PP_3834 (non-specific serine/threonine protein kinase), Pseudomonas putida [Q88G91]

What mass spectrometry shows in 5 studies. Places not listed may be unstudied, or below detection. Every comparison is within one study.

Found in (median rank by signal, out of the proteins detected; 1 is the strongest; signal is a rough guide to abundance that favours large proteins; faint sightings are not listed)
* cultured cells  no. 1400 of 2100 (5 studies, 270 to 1600)

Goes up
* 24 h vs 8 h in deepwell plates — Pseudomonas putida KT2440 engineered strain 2595 — 6.3x (n=3)
* 48 h vs 8 h in deepwell plates — Pseudomonas putida KT2440 engineered strain 2595 — 5.3x (n=3)
* 24 h vs 8 h in tubes — Pseudomonas putida KT2440 engineered strain 2595 — 4.3x (n=3)
* 48 h vs 8 h in tubes — Pseudomonas putida KT2440 engineered strain 2595 — 11x (n=3)

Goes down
* CRISPRi PP_0812+PP_2136 vs control strain — Pseudomonas putida KT2440 CRISPRi strains engineered for isoprenol production — 3.1x (n=3)